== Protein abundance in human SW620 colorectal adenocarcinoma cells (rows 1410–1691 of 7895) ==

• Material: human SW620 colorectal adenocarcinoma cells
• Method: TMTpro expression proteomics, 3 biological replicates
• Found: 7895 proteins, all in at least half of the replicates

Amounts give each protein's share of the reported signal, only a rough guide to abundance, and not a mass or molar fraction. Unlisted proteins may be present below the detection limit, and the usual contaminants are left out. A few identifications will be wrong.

CLIP1 (CAP-Gly domain-containing linker protein 1) [P30622]: 140 ppm; VRK1 (Serine/threonine-protein kinase VRK1) [Q99986]: 140 ppm; CORO1A (Coronin-1A) [P31146]: 140 ppm; DYNC1LI2 (Cytoplasmic dynein 1 light intermediate chain 2) [O43237]: 140 ppm; RPL7L1 (Ribosomal protein uL30-like) [Q6DKI1]: 140 ppm; GRSF1 (G-rich sequence factor 1) [Q12849]: 140 ppm; RBM8A (RNA-binding protein 8A) [Q9Y5S9]: 140 ppm; DDAH1 (N(G),N(G)-dimethylarginine dimethylaminohydrolase 1) [O94760]: 140 ppm.
DCPS (m7GpppX diphosphatase) [Q96C86]: 140 ppm; SNX1 (Sorting nexin-1) [Q13596]: 140 ppm; FLII (Protein flightless-1 homolog) [Q13045]: 140 ppm; MTOR (Serine/threonine-protein kinase mTOR) [P42345]: 140 ppm; MYO18A (Unconventional myosin-XVIIIa) [Q92614]: 140 ppm; DHX36 (ATP-dependent DNA/RNA helicase DHX36) [Q9H2U1]: 140 ppm; RPS17 (Small ribosomal subunit protein eS17) [P08708]: 140 ppm; RPS6KA1 (Ribosomal protein S6 kinase alpha-1) [Q15418]: 140 ppm.
TFIP11 (Tuftelin-interacting protein 11) [Q9UBB9]: 140 ppm; YARS2 (Tyrosine--tRNA ligase, mitochondrial) [Q9Y2Z4]: 140 ppm; ZPR1 (Zinc finger protein ZPR1) [O75312]: 140 ppm; HCCS (Holocytochrome c-type synthase) [P53701]: 140 ppm; TBL2 (Transducin beta-like protein 2) [Q9Y4P3]: 140 ppm; DYNC1LI1 (Cytoplasmic dynein 1 light intermediate chain 1) [Q9Y6G9]: 140 ppm; NIFK (MKI67 FHA domain-interacting nucleolar phosphoprotein) [Q9BYG3]: 140 ppm; CLIC4 (Chloride intracellular channel protein 4) [Q9Y696]: 140 ppm.
PSMD7 (26S proteasome non-ATPase regulatory subunit 7) [P51665]: 140 ppm; GTF3C4 (General transcription factor 3C polypeptide 4) [Q9UKN8]: 140 ppm; LMCD1 (LIM and cysteine-rich domains protein 1) [Q9NZU5]: 140 ppm; RSU1 (Ras suppressor protein 1) [Q15404]: 140 ppm; SCFD1 (Sec1 family domain-containing protein 1) [Q8WVM8]: 140 ppm; PITPNA (Phosphatidylinositol transfer protein alpha isoform) [Q00169]: 140 ppm; UHRF1 (E3 ubiquitin-protein ligase UHRF1) [Q96T88]: 140 ppm; GNG5 (Guanine nucleotide-binding protein G(I)/G(S)/G(O) subunit gamma-5) [P63218]: 140 ppm.
MDC1 (Mediator of DNA damage checkpoint protein 1) [Q14676]: 140 ppm; MRPL3 (Large ribosomal subunit protein uL3m) [P09001]: 140 ppm; AQR (RNA helicase aquarius) [O60306]: 140 ppm; TXNL1 (Thioredoxin-like protein 1) [O43396]: 140 ppm; PCCA (Propionyl-CoA carboxylase alpha chain, mitochondrial) [P05165]: 140 ppm; FIBP (Acidic fibroblast growth factor intracellular-binding protein) [O43427]: 140 ppm; CD46 (Membrane cofactor protein) [P15529]: 140 ppm; PCM1 (Pericentriolar material 1 protein) [Q15154]: 140 ppm.
SPATS2L (SPATS2-like protein) [Q9NUQ6]: 140 ppm; RNPEP (Aminopeptidase B) [Q9H4A4]: 140 ppm; PXN (Paxillin) [P49023]: 140 ppm; DHX30 (ATP-dependent RNA helicase DHX30) [Q7L2E3]: 140 ppm; NOL11 (Nucleolar protein 11) [Q9H8H0]: 140 ppm; MTA1 (Metastasis-associated protein MTA1) [Q13330]: 140 ppm; ADA (Adenosine deaminase) [P00813]: 140 ppm; ATP6V1G1 (V-type proton ATPase subunit G 1) [O75348]: 140 ppm.
NOP53 (Ribosome biogenesis protein NOP53) [Q9NZM5]: 140 ppm; AIMP1 (Aminoacyl tRNA synthase complex-interacting multifunctional protein 1) [Q12904]: 140 ppm; PGM3 (Phosphoacetylglucosamine mutase) [O95394]: 140 ppm; PALD1 (Paladin) [Q9ULE6]: 140 ppm; TBCB (Tubulin-folding cofactor B) [Q99426]: 140 ppm; TACO1 (Translational activator of cytochrome c oxidase 1) [Q9BSH4]: 140 ppm; IST1 (IST1 homolog) [P53990]: 140 ppm; CNPY2 (Protein canopy homolog 2) [Q9Y2B0]: 140 ppm.
SPAG9 (C-Jun-amino-terminal kinase-interacting protein 4) [O60271]: 140 ppm; THOC5 (THO complex subunit 5) [Q13769]: 140 ppm; LAMP1 (Lysosome-associated membrane glycoprotein 1) [P11279]: 140 ppm; IDH3B (Isocitrate dehydrogenase [NAD] subunit beta, mitochondrial) [O43837]: 130 ppm; GNPNAT1 (Glucosamine 6-phosphate N-acetyltransferase) [Q96EK6]: 130 ppm; PTPN2 (Tyrosine-protein phosphatase non-receptor type 2) [P17706]: 130 ppm; TNPO3 (Transportin-3) [Q9Y5L0]: 130 ppm; CHTOP (Chromatin target of PRMT1 protein) [Q9Y3Y2]: 130 ppm.
ELP1 (Elongator complex protein 1) [O95163]: 130 ppm; DNAJC2 (DnaJ homolog subfamily C member 2) [Q99543]: 130 ppm; CSNK2A2 (Casein kinase II subunit alpha') [P19784]: 130 ppm; DYNC1I2 (Cytoplasmic dynein 1 intermediate chain 2) [Q13409]: 130 ppm; PDCD6 (Programmed cell death protein 6) [O75340]: 130 ppm; PRKACA (cAMP-dependent protein kinase catalytic subunit alpha) [P17612]: 130 ppm; TWF2 (Twinfilin-2) [Q6IBS0]: 130 ppm; EMG1 (Ribosomal RNA small subunit methyltransferase NEP1) [Q92979]: 130 ppm.
PUM1 (Pumilio homolog 1) [Q14671]: 130 ppm; FKBP10 (Peptidyl-prolyl cis-trans isomerase FKBP10) [Q96AY3]: 130 ppm; PATJ (InaD-like protein) [Q8NI35]: 130 ppm; EIF3K (Eukaryotic translation initiation factor 3 subunit K) [Q9UBQ5]: 130 ppm; HNRNPLL (Heterogeneous nuclear ribonucleoprotein L-like) [Q8WVV9]: 130 ppm; BAG6 (Large proline-rich protein BAG6) [P46379]: 130 ppm; RPF2 (Ribosome production factor 2 homolog) [Q9H7B2]: 130 ppm; LSM14A (Protein LSM14 homolog A) [Q8ND56]: 130 ppm.
UBFD1 (Ubiquitin domain-containing protein UBFD1) [O14562]: 130 ppm; RRP9 (U3 small nucleolar RNA-interacting protein 2) [O43818]: 130 ppm; TMED2 (Transmembrane emp24 domain-containing protein 2) [Q15363]: 130 ppm; NELFB (Negative elongation factor B) [Q8WX92]: 130 ppm; SARG (Specifically androgen-regulated gene protein) [Q9BW04]: 130 ppm; ACTN2 (Alpha-actinin-2) [P35609]: 130 ppm; PTMS (Parathymosin) [P20962]: 130 ppm; DDAH2 (Putative hydrolase DDAH2) [O95865]: 130 ppm.
CRYZ (Quinone oxidoreductase) [Q08257]: 130 ppm; SPTLC1 (Serine palmitoyltransferase 1) [O15269]: 130 ppm; TXNDC17 (Thioredoxin domain-containing protein 17) [Q9BRA2]: 130 ppm; UTP6 (U3 small nucleolar RNA-associated protein 6 homolog) [Q9NYH9]: 130 ppm; AHCTF1 (Protein ELYS) [Q8WYP5]: 130 ppm; CUL2 (Cullin-2) [Q13617]: 130 ppm; MPST (3-mercaptopyruvate sulfurtransferase) [P25325]: 130 ppm; PSMB1 (Proteasome subunit beta type-1) [P20618]: 130 ppm.
GNAS (Guanine nucleotide-binding protein G(s) subunit alpha isoforms short) [P63092]: 130 ppm; RABEP1 (Rab GTPase-binding effector protein 1) [Q15276]: 130 ppm; GDI1 (Rab GDP dissociation inhibitor alpha) [P31150]: 130 ppm; COPS3 (COP9 signalosome complex subunit 3) [Q9UNS2]: 130 ppm; NOL6 (Nucleolar protein 6) [Q9H6R4]: 130 ppm; PFDN6 (Prefoldin subunit 6) [O15212]: 130 ppm; TRIP12 (E3 ubiquitin-protein ligase TRIP12) [Q14669]: 130 ppm; NCEH1 (Neutral cholesterol ester hydrolase 1) [Q6PIU2]: 130 ppm.
MRI1 (Methylthioribose-1-phosphate isomerase) [Q9BV20]: 130 ppm; POLR3A (DNA-directed RNA polymerase III subunit RPC1) [O14802]: 130 ppm; FHL2 (Four and a half LIM domains protein 2) [Q14192]: 130 ppm; PPP1R10 (Serine/threonine-protein phosphatase 1 regulatory subunit 10) [Q96QC0]: 130 ppm; CD2AP (CD2-associated protein) [Q9Y5K6]: 130 ppm; BTF3L4 (Transcription factor BTF3 homolog 4) [Q96K17]: 130 ppm; ACOX1 (Peroxisomal acyl-coenzyme A oxidase 1) [Q15067]: 130 ppm; MRPS31 (Small ribosomal subunit protein mS31) [Q92665]: 130 ppm.
OCIAD2 (OCIA domain-containing protein 2) [Q56VL3]: 130 ppm; NUDCD1 (NudC domain-containing protein 1) [Q96RS6]: 130 ppm; RAB35 (Ras-related protein Rab-35) [Q15286]: 130 ppm; GMPR2 (GMP reductase 2) [Q9P2T1]: 130 ppm; MYO1D (Unconventional myosin-Id) [O94832]: 130 ppm; MYCBP2 (E3 ubiquitin-protein ligase MYCBP2) [O75592]: 130 ppm; NDUFS3 (NADH dehydrogenase [ubiquinone] iron-sulfur protein 3, mitochondrial) [O75489]: 130 ppm; ABCB7 (Iron-sulfur clusters transporter ABCB7, mitochondrial) [O75027]: 130 ppm.
SMARCD2 (SWI/SNF-related matrix-associated actin-dependent regulator of chromatin subfamily D member 2) [Q92925]: 130 ppm; MT-CO2 (Cytochrome c oxidase subunit 2) [P00403]: 130 ppm; RAB3GAP2 (Rab3 GTPase-activating protein non-catalytic subunit) [Q9H2M9]: 130 ppm; LSM7 (U6 snRNA-associated Sm-like protein LSm7) [Q9UK45]: 130 ppm; ALDH4A1 (Delta-1-pyrroline-5-carboxylate dehydrogenase, mitochondrial) [P30038]: 130 ppm; STT3B (Dolichyl-diphosphooligosaccharide--protein glycosyltransferase subunit STT3B) [Q8TCJ2]: 130 ppm; RPS23 (Small ribosomal subunit protein uS12) [P62266]: 130 ppm; PICALM (Phosphatidylinositol-binding clathrin assembly protein) [Q13492]: 130 ppm.
MRPS15 (Small ribosomal subunit protein uS15m) [P82914]: 130 ppm; HAT1 (Histone acetyltransferase type B catalytic subunit) [O14929]: 130 ppm; KRAS (GTPase KRas) [P01116]: 130 ppm; HMGN5 (High mobility group nucleosome-binding domain-containing protein 5) [P82970]: 130 ppm; FAM50A (Protein FAM50A) [Q14320]: 130 ppm; ARPC1A (Actin-related protein 2/3 complex subunit 1A) [Q92747]: 130 ppm; RSF1 (Remodeling and spacing factor 1) [Q96T23]: 130 ppm; YME1L1 (ATP-dependent zinc metalloprotease YME1L1) [Q96TA2]: 130 ppm.
GAA (Lysosomal alpha-glucosidase) [P10253]: 130 ppm; RNF20 (E3 ubiquitin-protein ligase BRE1A) [Q5VTR2]: 130 ppm; RO60 (RNA-binding protein RO60) [P10155]: 130 ppm; GRWD1 (Glutamate-rich WD repeat-containing protein 1) [Q9BQ67]: 130 ppm; CMPK1 (UMP-CMP kinase) [P30085]: 130 ppm; GHITM (Growth hormone-inducible transmembrane protein) [Q9H3K2]: 130 ppm; BCAT2 (Branched-chain-amino-acid aminotransferase, mitochondrial) [O15382]: 130 ppm; PBK (Lymphokine-activated killer T-cell-originated protein kinase) [Q96KB5]: 130 ppm.
CBR1 (Carbonyl reductase [NADPH] 1) [P16152]: 130 ppm; HMGN1 (Non-histone chromosomal protein HMG-14) [P05114]: 130 ppm; PUS1 (Pseudouridylate synthase 1 homolog) [Q9Y606]: 130 ppm; INPP5D (Phosphatidylinositol 3,4,5-trisphosphate 5-phosphatase 1) [Q92835]: 130 ppm; UBAP2 (Ubiquitin-associated protein 2) [Q5T6F2]: 120 ppm; SERPINB9 (Serpin B9) [P50453]: 120 ppm; RHEB (GTP-binding protein Rheb) [Q15382]: 120 ppm; PLCG1 (1-phosphatidylinositol 4,5-bisphosphate phosphodiesterase gamma-1) [P19174]: 120 ppm.
USP10 (Ubiquitin carboxyl-terminal hydrolase 10) [Q14694]: 120 ppm; NAE1 (NEDD8-activating enzyme E1 regulatory subunit) [Q13564]: 120 ppm; QNG1 (Queuosine 5'-phosphate N-glycosylase/hydrolase) [Q5T6V5]: 120 ppm; RAC1 (Ras-related C3 botulinum toxin substrate 1) [P63000]: 120 ppm; COPS6 (COP9 signalosome complex subunit 6) [Q7L5N1]: 120 ppm; NSA2 (Ribosome biogenesis protein NSA2 homolog) [O95478]: 120 ppm; ROBO1 (Roundabout homolog 1) [Q9Y6N7]: 120 ppm; SEH1L (Nucleoporin SEH1) [Q96EE3]: 120 ppm.
USP15 (Ubiquitin carboxyl-terminal hydrolase 15) [Q9Y4E8]: 120 ppm; CLNS1A (Methylosome subunit pICln) [P54105]: 120 ppm; DERA (Deoxyribose-phosphate aldolase) [Q9Y315]: 120 ppm; NIP7 (60S ribosome subunit biogenesis protein NIP7 homolog) [Q9Y221]: 120 ppm; HSDL2 (Hydroxysteroid dehydrogenase-like protein 2) [Q6YN16]: 120 ppm; DDX50 (ATP-dependent RNA helicase DDX50) [Q9BQ39]: 120 ppm; GPKOW (G-patch domain and KOW motifs-containing protein) [Q92917]: 120 ppm; NUDT5 (ADP-sugar pyrophosphatase) [Q9UKK9]: 120 ppm.
BCCIP (BRCA2 and CDKN1A-interacting protein) [Q9P287]: 120 ppm; DHRS4 (Dehydrogenase/reductase SDR family member 4) [Q9BTZ2]: 120 ppm; SH3KBP1 (SH3 domain-containing kinase-binding protein 1) [Q96B97]: 120 ppm; ME2 (NAD-dependent malic enzyme, mitochondrial) [P23368]: 120 ppm; METAP2 (Methionine aminopeptidase 2) [P50579]: 120 ppm; ENO2 (Gamma-enolase) [P09104]: 120 ppm; TMEM43 (Transmembrane protein 43) [Q9BTV4]: 120 ppm; MYDGF (Myeloid-derived growth factor) [Q969H8]: 120 ppm.
EIF6 (Eukaryotic translation initiation factor 6) [P56537]: 120 ppm; COX6C (Cytochrome c oxidase subunit 6C) [P09669]: 120 ppm; H2AZ2 (Histone H2A.V) [Q71UI9]: 120 ppm; MOGS (Mannosyl-oligosaccharide glucosidase) [Q13724]: 120 ppm; NFXL1 (NF-X1-type zinc finger protein NFXL1) [Q6ZNB6]: 120 ppm; RBM17 (Splicing factor 45) [Q96I25]: 120 ppm; SRPRA (Signal recognition particle receptor subunit alpha) [P08240]: 120 ppm; SGTA (Small glutamine-rich tetratricopeptide repeat-containing protein alpha) [O43765]: 120 ppm.
CHMP5 (Charged multivesicular body protein 5) [Q9NZZ3]: 120 ppm; LIG3 (DNA ligase 3) [P49916]: 120 ppm; PCYT2 (Ethanolamine-phosphate cytidylyltransferase) [Q99447]: 120 ppm; SNX3 (Sorting nexin-3) [O60493]: 120 ppm; PRDX4 (Peroxiredoxin-4) [Q13162]: 120 ppm; HMGCL (Hydroxymethylglutaryl-CoA lyase, mitochondrial) [P35914]: 120 ppm; BAIAP2 (BAR/IMD domain-containing adapter protein 2) [Q9UQB8]: 120 ppm; PC (Pyruvate carboxylase, mitochondrial) [P11498]: 120 ppm.
ABCD3 (ATP-binding cassette sub-family D member 3) [P28288]: 120 ppm; MYO6 (Unconventional myosin-VI) [Q9UM54]: 120 ppm; AK1 (Adenylate kinase isoenzyme 1) [P00568]: 120 ppm; PFDN4 (Prefoldin subunit 4) [Q9NQP4]: 120 ppm; CDC73 (Parafibromin) [Q6P1J9]: 120 ppm; MTPN (Myotrophin) [P58546]: 120 ppm; RAD21 (Double-strand-break repair protein rad21 homolog) [O60216]: 120 ppm; ELP2 (Elongator complex protein 2) [Q6IA86]: 120 ppm.
PHF5A (PHD finger-like domain-containing protein 5A) [Q7RTV0]: 120 ppm; SIN3A (Paired amphipathic helix protein Sin3a) [Q96ST3]: 120 ppm; GOLGB1 (Golgin subfamily B member 1) [Q14789]: 120 ppm; ARL8B (ADP-ribosylation factor-like protein 8B) [Q9NVJ2]: 120 ppm; NAPG (Gamma-soluble NSF attachment protein) [Q99747]: 120 ppm; ZC3H4 (Zinc finger CCCH domain-containing protein 4) [Q9UPT8]: 120 ppm; CSTF2 (Cleavage stimulation factor subunit 2) [P33240]: 120 ppm; DRG2 (Developmentally-regulated GTP-binding protein 2) [P55039]: 120 ppm.
PSMD5 (26S proteasome non-ATPase regulatory subunit 5) [Q16401]: 120 ppm; SPCS2 (Signal peptidase complex subunit 2) [Q15005]: 120 ppm; ANXA6 (Annexin A6) [P08133]: 120 ppm; ZNF512 (Zinc finger protein 512) [Q96ME7]: 120 ppm; CFAP298 (Cilia- and flagella-associated protein 298) [P57076]: 120 ppm; PBDC1 (Protein PBDC1) [Q9BVG4]: 120 ppm; PPWD1 (Peptidylprolyl isomerase domain and WD repeat-containing protein 1) [Q96BP3]: 120 ppm; CAB39 (Calcium-binding protein 39) [Q9Y376]: 120 ppm.
ARHGAP18 (Rho GTPase-activating protein 18) [Q8N392]: 120 ppm; LRRFIP1 (Leucine-rich repeat flightless-interacting protein 1) [Q32MZ4]: 120 ppm; ARID1A (AT-rich interactive domain-containing protein 1A) [O14497]: 120 ppm; FIS1 (Mitochondrial fission 1 protein) [Q9Y3D6]: 120 ppm; UBL4A (Ubiquitin-like protein 4A) [P11441]: 120 ppm; SMARCB1 (SWI/SNF-related matrix-associated actin-dependent regulator of chromatin subfamily B member 1) [Q12824]: 120 ppm; ARMC10 (Armadillo repeat-containing protein 10) [Q8N2F6]: 120 ppm; UMPS (Uridine 5'-monophosphate synthase) [P11172]: 120 ppm.
ME1 (NADP-dependent malic enzyme) [P48163]: 120 ppm; AKAP12 (A-kinase anchor protein 12) [Q02952]: 120 ppm; PMPCB (Mitochondrial-processing peptidase subunit beta) [O75439]: 120 ppm; ZYX (Zyxin) [Q15942]: 120 ppm; PDCD4 (Programmed cell death protein 4) [Q53EL6]: 120 ppm; CAVIN1 (Caveolae-associated protein 1) [Q6NZI2]: 120 ppm; ALDH5A1 (Succinate-semialdehyde dehydrogenase, mitochondrial) [P51649]: 120 ppm; SMARCAD1 (SWI/SNF-related matrix-associated actin-dependent regulator of chromatin subfamily A containing DEAD/H box 1) [Q9H4L7]: 120 ppm.
LANCL2 (LanC-like protein 2) [Q9NS86]: 120 ppm; CHDH (Choline dehydrogenase, mitochondrial) [Q8NE62]: 120 ppm; CHD1 (Chromodomain-helicase-DNA-binding protein 1) [O14646]: 120 ppm; PWP2 (Periodic tryptophan protein 2 homolog) [Q15269]: 120 ppm; TP53BP1 (TP53-binding protein 1) [Q12888]: 120 ppm; COA7 (Cytochrome c oxidase assembly factor 7) [Q96BR5]: 120 ppm; VPS26A (Vacuolar protein sorting-associated protein 26A) [O75436]: 120 ppm; TRMT112 (Multifunctional methyltransferase subunit TRM112-like protein) [Q9UI30]: 120 ppm.
HSPBP1 (Hsp70-binding protein 1) [Q9NZL4]: 120 ppm; PPP2R2A (Serine/threonine-protein phosphatase 2A 55 kDa regulatory subunit B alpha isoform) [P63151]: 120 ppm; H3-3A (Histone H3.3) [P84243]: 120 ppm; NUP188 (Nucleoporin NUP188) [Q5SRE5]: 120 ppm; ZNF326 (DBIRD complex subunit ZNF326) [Q5BKZ1]: 120 ppm; RTN4 (Reticulon-4) [Q9NQC3]: 120 ppm; DAP3 (Small ribosomal subunit protein mS29) [P51398]: 120 ppm; NDUFS6 (NADH dehydrogenase [ubiquinone] iron-sulfur protein 6, mitochondrial) [O75380]: 120 ppm.
ATXN2 (Ataxin-2) [Q99700]: 120 ppm; CCDC25 (Coiled-coil domain-containing protein 25) [Q86WR0]: 120 ppm; OGFOD1 (Prolyl 3-hydroxylase OGFOD1) [Q8N543]: 120 ppm; LARS2 (Leucine--tRNA ligase, mitochondrial) [Q15031]: 120 ppm; REPIN1 (DNA-binding protein REPIN1) [Q9BWE0]: 110 ppm; EPS8L2 (Epidermal growth factor receptor kinase substrate 8-like protein 2) [Q9H6S3]: 110 ppm; BOD1L1 (Biorientation of chromosomes in cell division protein 1-like 1) [Q8NFC6]: 110 ppm; H2BC20P (Putative histone H2B type 2-C) [Q6DN03]: 110 ppm.
MPI (Mannose-6-phosphate isomerase) [P34949]: 110 ppm; PTCD3 (Small ribosomal subunit protein mS39) [Q96EY7]: 110 ppm; CPSF3 (Cleavage and polyadenylation specificity factor subunit 3) [Q9UKF6]: 110 ppm; UROD (Uroporphyrinogen decarboxylase) [P06132]: 110 ppm; NDUFS2 (NADH dehydrogenase [ubiquinone] iron-sulfur protein 2, mitochondrial) [O75306]: 110 ppm; CDK6 (Cyclin-dependent kinase 6) [Q00534]: 110 ppm; FAF1 (FAS-associated factor 1) [Q9UNN5]: 110 ppm; AFDN (Afadin) [P55196]: 110 ppm.
ACAD9 (Complex I assembly factor ACAD9, mitochondrial) [Q9H845]: 110 ppm; EIF2B3 (Translation initiation factor eIF2B subunit gamma) [Q9NR50]: 110 ppm; LLGL2 (LLGL scribble cell polarity complex component 2) [Q6P1M3]: 110 ppm; COX5B (Cytochrome c oxidase subunit 5B, mitochondrial) [P10606]: 110 ppm; CDC23 (Cell division cycle protein 23 homolog) [Q9UJX2]: 110 ppm; TM9SF3 (Transmembrane 9 superfamily member 3) [Q9HD45]: 110 ppm; ZMYND8 (MYND-type zinc finger-containing chromatin reader ZMYND8) [Q9ULU4]: 110 ppm; CYB5B (Cytochrome b5 type B) [O43169]: 110 ppm.
WDR75 (WD repeat-containing protein 75) [Q8IWA0]: 110 ppm; UBE2L3 (Ubiquitin-conjugating enzyme E2 L3) [P68036]: 110 ppm; ITPR3 (Inositol 1,4,5-trisphosphate-gated calcium channel ITPR3) [Q14573]: 110 ppm; AARSD1 (Alanyl-tRNA editing protein Aarsd1) [Q9BTE6]: 110 ppm; DIABLO (Diablo IAP-binding mitochondrial protein) [Q9NR28]: 110 ppm; ARHGEF1 (Rho guanine nucleotide exchange factor 1) [Q92888]: 110 ppm; EIF2B5 (Translation initiation factor eIF2B subunit epsilon) [Q13144]: 110 ppm; TM9SF2 (Transmembrane 9 superfamily member 2) [Q99805]: 110 ppm.
GNL1 (Guanine nucleotide-binding protein-like 1) [P36915]: 110 ppm; STK4 (Serine/threonine-protein kinase 4) [Q13043]: 110 ppm.